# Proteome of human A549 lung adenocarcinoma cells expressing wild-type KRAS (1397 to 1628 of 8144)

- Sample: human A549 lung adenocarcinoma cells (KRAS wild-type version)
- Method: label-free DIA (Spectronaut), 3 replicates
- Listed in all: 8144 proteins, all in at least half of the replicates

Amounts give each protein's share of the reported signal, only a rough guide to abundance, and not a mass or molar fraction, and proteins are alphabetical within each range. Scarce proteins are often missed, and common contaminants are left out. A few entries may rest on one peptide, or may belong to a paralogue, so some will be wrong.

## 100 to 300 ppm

- ACAT2
- ACSL4
- ADD1
- AFG3L2
- ALG5
- AP3B1
- AP3M1
- ARL2
- ARPC1A
- ATAD1
- ATP5PD
- ATXN2L
- BAG6
- BPNT1
- BTAF1
- CALD1
- CD2BP2
- CDC5L
- CLIC4
- COPS2
- COPS4
- COPS8
- CRKL
- CTNNBL1
- CUL3
- CYB5A
- DDX39A
- DECR2
- DENR
- DHX57
- DNAAF5
- DNAJC9
- EMC1
- ENAH
- EPDR1
- ERLIN1
- ERP44
- EXOC4
- EXOSC10
- FAM50A
- FIS1
- GET4
- GFUS
- GIGYF2
- GIT1
- GLG1
- GNA13
- GNPDA1
- GOSR1
- GYG1
- HEYL
- HNRNPH2
- ITGA5
- ITGB5
- JUP
- KIF21A
- LCLAT1
- LMAN1
- LRBA
- LSM3
- MARCKS
- MCTS1
- MPST
- MRC2
- MRPL38
- MRPS2
- MTHFD1L
- MYO1E
- NAE1
- NAT10
- NCAPH
- NCBP1
- NDUFV2
- NME3
- NUDCD1
- OXSR1
- P4HA2
- PDLIM1
- PMVK
- POLR2C
- PPID
- PPM1A
- PPP2R5D
- PPP4C
- PSMG1
- PUS7
- PYCR2
- QNG1
- RAB32
- RAD50
- RETREG3
- RFC4
- RPAP3
- RPL36AL
- RPS6KA3
- SACM1L
- SAR1B
- SBDS
- SCARB1
- SEC13
- SMARCC1
- SMU1
- SNRPA
- SPCS3
- SRP72
- SRPRB
- STK24
- TCAF1
- TK1
- TUBG1
- UBASH3B
- UBE2D3
- UCHL5
- USP7
- VKORC1
- XPO5

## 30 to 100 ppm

- AAGAB
- AARSD1
- ABCC1
- ACBD5
- ADK
- AIP
- AKR7A2
- ARHGAP17
- ATP6V1H
- AUP1
- BAG3
- BZW2
- CAP2
- CD59
- CHMP4A
- CLINT1
- CLPX
- CNIH4
- CNTN1
- CPSF7
- CSK
- CSNK2A2
- CTSZ
- DDX18
- DERA
- DHX36
- DIABLO
- DIS3
- DYNC1I2
- EHBP1
- EIF1
- EIF1AX
- EIF2B1
- EMC3
- EPHB2
- FAM98B
- GALNT7
- GAPVD1
- GFPT2
- GLB1
- GNPNAT1
- GPX8
- HMGB2
- HPGD
- HSDL2
- HTATIP2
- IQGAP2
- KATNAL2
- LCMT1
- LNPEP
- LSM14A
- MAGED2
- MESD
- MRPL21
- MRPL22
- MRTO4
- MTA2
- NDUFB10
- NDUFB5
- NOC3L
- NOP2
- NSFL1C
- NT5DC1
- NUBP2
- NUP37
- NUP98
- OGT
- OVCA2
- PAK4
- PALS2
- PARVA
- PATL1
- PCYOX1
- PDXDC1
- PLCH1
- POLR1A
- POP1
- PPA2
- PPP2CA
- PPP6C
- PRCC
- PRIM2
- PRKCA
- PSMD4
- PTPRJ
- RAB3GAP2
- RABEP1
- RBM15
- RCN2
- RDH14
- SETD3
- SHTN1
- SNX17
- SPAG7
- SPAG9
- SPTLC1
- SSBP1
- STAU1
- STK4
- TAPBP
- TBCE
- TGFBI
- THOP1
- TIA1
- TLR9
- TM4SF1
- TMEM70
- TOMM6
- TPT1
- TTC27
- TWF2
- UCK2
- UROD
- VPS4B
- WASHC5
- ZMPSTE24